Vitis vinifera VIT_05s0062g00980 (Aldo_ket_red domain-containing protein)

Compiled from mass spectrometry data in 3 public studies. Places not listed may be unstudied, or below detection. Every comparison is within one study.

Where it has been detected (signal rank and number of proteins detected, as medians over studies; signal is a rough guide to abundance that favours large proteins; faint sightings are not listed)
  berry skin	rank 630 of 1000 (1 study)
  leaf petiole	rank 1900 of 3900 (1 study)
  leaf petiole (Vitis vinifera with Grapevine red blotch virus)	rank 2000 of 4000 (1 study)

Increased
  berry mesocarp of Niagara Rosada grapevine; veraison vs pre-veraison: 5.5× (n=3)
  berry mesocarp of Niagara Rosada grapevine; post-veraison vs pre-veraison: 11× (n=3)
  berry mesocarp of Niagara Rosada grapevine; post-veraison vs veraison: 2.1× (n=3)